## Rab GTPase-activating protein 1-like (Rabgap1l) in Mus musculus

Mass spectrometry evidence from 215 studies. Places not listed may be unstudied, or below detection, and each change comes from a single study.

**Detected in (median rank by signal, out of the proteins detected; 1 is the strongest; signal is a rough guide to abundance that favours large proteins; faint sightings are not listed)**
- Th2 cells | rank 1400 of 7200 (2 studies, 960 to 1800)
- activated splenocytes | rank 1300 of 5000 (1 study)
- nucleus pulposus | rank 1300 of 4300 (1 study)
- reticulocytes | rank 960 of 2500 (1 study)
- left atrium | rank 1500 of 5300 (2 studies, 1300 to 1700)
- right atrium | rank 1700 of 5500 (2 studies, 1600 to 1800)
- lymph node T cells | rank 2000 of 7000 (1 study)
- round spermatids | rank 1900 of 6100 (2 studies, 1800 to 1900)
- Th17 cells | rank 1900 of 6000 (1 study)
- olfactory bulb | rank 1800 of 5200 (2 studies, 1500 to 2000)
- frontal cortex | rank 1900 of 5400 (2 studies, 1800 to 1900)
- striatum | rank 2600 of 7200 (4 studies, 2100 to 3600)
- preCFU-E bone marrow progenitors | rank 2100 of 4400 (1 study)
- colon epithelial cells | rank 3000 of 7300 (2 studies, 2600 to 3300)
- cerebral cortex | rank 2900 of 6800 (7 studies, 2600 to 4000)
- thalamus | rank 3300 of 8800 (1 study)
- brain | rank 2700 of 6000 (25 studies, middle half 2500 to 3800)
- B cells | rank 3000 of 7000 (2 studies, 1500 to 4400)
- right ventricle | rank 2500 of 4900 (3 studies, 2500 to 2800)
- nucleus accumbens | rank 2600 of 5400 (1 study)
- cortical neurons | rank 2800 of 6000 (5 studies, 860 to 3500)
- spleen | rank 3300 of 8200 (6 studies, 2800 to 4400)
- activated B cells | rank 3200 of 7800 (2 studies, 3100 to 3300)
- T cells | rank 3100 of 7400 (1 study)
- cortical cultures (Mus musculus with Human alphaherpesvirus 1) | rank 2300 of 4100 (1 study)
- kidney tubules | rank 2900 of 6100 (2 studies, 1600 to 4100)
- CD8+ T cells | rank 3100 of 6800 (5 studies, 2200 to 4100)
- CD4+ T cells | rank 3000 of 6600 (6 studies, 2400 to 3300)
- natural killer cells | rank 2600 of 4600 (2 studies, 2300 to 2900)
- spermatocytes | rank 3300 of 7000 (1 study)
- prefrontal cortex | rank 2900 of 5600 (4 studies, 2800 to 3800)
- hippocampal neurons | rank 3400 of 7300 (2 studies)
- cortical neurons (Mus musculus with West Nile virus) | rank 2800 of 4800 (1 study)
- hippocampus | rank 3100 of 5800 (17 studies, middle half 2300 to 3800)
- left ventricle | rank 2800 of 4800 (3 studies, 2700 to 3300)
- hypothalamus | rank 3300 of 6300 (5 studies, 2700 to 4200)
- dentate gyrus | rank 2800 of 4700 (1 study)
- kidney | rank 3100 of 5800 (15 studies, middle half 2400 to 3500)
- heart | rank 2900 of 4900 (12 studies, middle half 1900 to 3400)
- cytotoxic T cells | rank 3500 of 6800 (3 studies, 3000 to 4300)
- liver | rank 3400 of 6400 (32 studies, middle half 3000 to 3900)
- podocytes | rank 3700 of 7400 (1 study)
- testis | rank 3500 of 6600 (6 studies, 1800 to 5800)
- forebrain | rank 3700 of 7600 (1 study)
- cortical cultures | rank 2800 of 4200 (1 study)
- intestine | rank 3900 of 7800 (2 studies, 3200 to 4600)
- blood myeloid cells | rank 3400 of 6000 (1 study)
- midbrain | rank 3100 of 5100 (1 study)
- embryonic cerebral cortex | rank 3500 of 6200 (2 studies, 3400 to 3600)
- colon | rank 4000 of 8200 (4 studies, 3300 to 5400)
- glomeruli | rank 4400 of 9700 (1 study)
- spermatogonia | rank 3400 of 5900 (2 studies, 2900 to 4000)
- dorsal root ganglion | rank 4000 of 7900 (3 studies, 2900 to 4700)
- primary neurons | rank 4400 of 9200 (1 study)
- MutuDC cells | rank 3700 of 6400 (1 study)
- distal colon | rank 3600 of 6000 (1 study)
- cerebellum | rank 3900 of 6700 (4 studies, 2100 to 4600)
- N9 microglia | rank 3800 of 6300 (1 study)
- calvarial osteoblasts | rank 3400 of 4800 (1 study)
- activated CD4+ T cells | rank 3400 of 4800 (1 study)
- retina | rank 4200 of 7300 (1 study)
- jejunum | rank 4400 of 7600 (2 studies, 3500 to 5300)
- brain endothelial cells | rank 4200 of 7200 (1 study)
- fibroblasts | rank 4500 of 7900 (1 study)
- γδT17 cells | rank 3900 of 6100 (1 study)
- embryo head | rank 4300 of 7400 (1 study)
- proximal colon | rank 3900 of 5900 (1 study)
- LLC cells | rank 3800 of 5500 (1 study)
- liver sinusoidal endothelial cells | rank 4100 of 6500 (1 study)
- hepatocytes | rank 4500 of 7700 (2 studies, 4000 to 5100)
- ileum | rank 4100 of 6100 (1 study)
- C2C12 cells | rank 4500 of 7200 (1 study)
- cardiac outflow tract | rank 4200 of 6200 (1 study)
- primary myoblasts | rank 4100 of 6000 (1 study)
- lung | rank 4300 of 6600 (9 studies, middle half 3300 to 5200)
- thoracic aorta | rank 4800 of 7900 (1 study)
- tenocytes | rank 4300 of 6200 (1 study)
- lung fibroblasts | rank 4700 of 7100 (1 study)
- embryonic fibroblasts | rank 4800 of 7300 (6 studies, 4000 to 5400)
- stomach | rank 5100 of 8000 (2 studies, 5000 to 5200)
- ovary | rank 5300 of 7900 (1 study)
- visceral adipose tissue | rank 5700 of 8700 (1 study)
- pancreas | rank 5500 of 7900 (1 study)
- subcutaneous adipose tissue | rank 5800 of 8700 (1 study)
- spinal cord macrophages | rank 5800 of 8400 (1 study)

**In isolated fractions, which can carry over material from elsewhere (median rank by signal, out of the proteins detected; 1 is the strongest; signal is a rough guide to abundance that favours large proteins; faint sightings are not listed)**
- striatum, synaptosomes | rank 2300 of 7800 (1 study)

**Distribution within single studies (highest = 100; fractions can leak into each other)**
- left atrium 100, right atrium 77, right ventricle 20, left ventricle 11

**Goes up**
- primary B cells from mouse lymph nodes, activated in culture | LPS + IL-4 stimulation vs naive | 3.7× (n=3)
- primary B cells from mouse lymph nodes | activated vs naive | 5.4× (n=3)
- CD19+ B cells sorted from lymph nodes of adult C57BL/6 mice | LPS and IL-4 (24 h) vs naive | 1.6× (n=3)
- B cells purified from lymph nodes of adult C57BL/6 mice | anti-CD40 (40 h) vs naive | 1.8× (n=3)
- B cells purified from lymph nodes of adult C57BL/6 mice | anti-CD40 + IL-4 (40 h) vs naive | 1.8× (n=3)
- B cells purified from lymph nodes of adult C57BL/6 mice | anti-IgM (40 h) vs naive | 6.6× (n=3)
- B cells purified from lymph nodes of adult C57BL/6 mice | anti-IgM + anti-CD40 (40 h) vs naive | 4.7× (n=3); this study has 2 more such comparisons
- CD8+ T cells from wild-type mice | CD3/CD28 stimulation for 48 h vs not stimulated, Foxk1 knockout | 2.8× (n=4)
- mini-gut organoids grown from mouse Lgr5+ intestinal stem cells in Matrigel | differentiated enterocyte-like state (Wnt inhibition with IWP-2) vs crypt-like state (Wnt stimulation with CHIR99021) | 2× (n=3)
- mini-gut organoids grown in Matrigel from mouse Lgr5+ intestinal stem cells | differentiated (Wnt inhibition, IWP-2) vs crypt-like (Wnt stimulation, CHIR99021) | 2.1× (n=3)
- kidney of C57BL/6J mice | 4 weeks vs 1 week of age | 1.6× (n=10)
- MutuDC dendritic cell line from mouse | CpG vs mock | 1.8× (n=3)
- sorted male germ cells from mouse testis | zygotene vs leptotene spermatocytes | 2.7× (n=3)
- flow-sorted splenic CD4+ T cells from Plasmodium chabaudi-infected mice at day 6 of infection | activated (CD11a-positive) vs control (CD11a-negative) CD4+ T cells, in wild-type mice | quantified only in WT activated (n=3)
- flow-sorted splenic CD4+ T cells from Plasmodium chabaudi-infected mice at day 6 of infection | activated (CD11a-positive) vs control (CD11a-negative) CD4+ T cells, in P2rx7 knockout mice | quantified only in P2rx7-/- activated (n=3)

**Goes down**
- EpCAM+ colonic epithelial cells sorted from distal colon of C57BL/6 mice | wild-type C. rodentium-attached cells (6 dpi) vs uninfected | 1.4× (n=3)
- EpCAM+ colonic epithelial cells sorted from distal colon of C57BL/6 mice | CRM12 C. rodentium-attached cells (6 dpi) vs uninfected | 1.5× (n=3)
- kidney of adult mice | unilateral ureteral obstruction vs sham operation | 1.9× (n=5)
- liver of mice fed a choline-deficient, L-amino acid-defined, high-fat diet | CGI-58 ASO vs control ASO, both on CDAHFD | 1.5× (n=6)
- cultured NG2-positive pericytes from mouse skin | siRNA knockdown vs negative control siRNA | 1.5× (n=3)
- right ventricle of mice | Pkp2 conditional knockout vs control | 1.3× (n=5)
- testis of six-week-old male C57 mice | NHWD870 (4 mg/kg, 3 weeks) vs untreated | 1.5× (n=3)

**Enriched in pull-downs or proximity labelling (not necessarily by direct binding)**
- streptavidin pull-downs from plantar paw skin of adult mice fed biotin water | Advillin-Cre TurboID vs Cre-negative control, both given biotin water | 2.6× (n=9)

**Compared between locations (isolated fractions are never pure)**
- Mus musculus nuclear extract | kidney vs liver, ZT10 | 2× higher (n=3)
- heart tissue of mice | left atrium vs left ventricle | 9.1× higher (n=3)
- Mus musculus | liver vs brain | 1.4× lower (n=2)
- Mus musculus nuclear extract | lung vs liver, ZT7 | 2.9× higher (n=3)
- Mus musculus nuclear extract | lung vs liver, ZT10 | 1.6× higher (n=3)
- Mus musculus | pDC vs cDC1 | 8.7× higher (n=4)
- Mus musculus | pDC vs cDC2 | 7.5× higher (n=4)
- Mus musculus | preCFU-E vs preMegE, both wild type | 2.6× higher (n=3)
- heart tissue of mice | right atrium vs right ventricle | 3.7× higher (n=3)

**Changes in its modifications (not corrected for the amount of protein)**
- S490 phosphorylation (A6H6A9): hippocampus of adult male C57BL/6N mice | pilocarpine-induced status epilepticus vs mock treatment, both 4 h after, diazepam given to both | 1.9× lower (n=4)
- S490 phosphorylation (A6H6A9): hippocampus of adult male C57BL/6N mice | pilocarpine-induced status epilepticus vs mock treatment, both 24 h after, diazepam given to both | 1.4× lower (n=4)
- T383 phosphorylation (A6H6A9): mouse mammary tumour cells with a conditional p38a (Mapk14) allele, SILAC-labelled cultures, phosphopeptide-enriched | p38a deletion (4-hydroxytamoxifen) vs ethanol vehicle | 8.7× lower (n=7)